## TCDM_08061, Vacuolar protein sorting-associated protein 13 DH-like domain-containing protein, Trypanosoma cruzi

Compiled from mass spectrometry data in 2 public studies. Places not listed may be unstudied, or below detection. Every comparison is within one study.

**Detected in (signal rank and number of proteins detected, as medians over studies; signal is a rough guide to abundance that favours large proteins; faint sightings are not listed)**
cultured cells [rank 1700 of 3700 (1 study)]

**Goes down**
amastigotes vs epimastigotes, in Trypanosoma cruzi Sylvio X10 amastigotes purified from infected H9-C2 cardiomyocyte cultures vs Trypanosoma cruzi Sylvio X10 epimastigotes from axenic culture: 2× (n=4)
cell-derived trypomastigotes vs epimastigotes, in Trypanosoma cruzi Sylvio X10 cell culture-derived trypomastigotes from infected H9-C2 cardiomyocyte cultures vs Trypanosoma cruzi Sylvio X10 epimastigotes from axenic culture: 1.4× (n=4)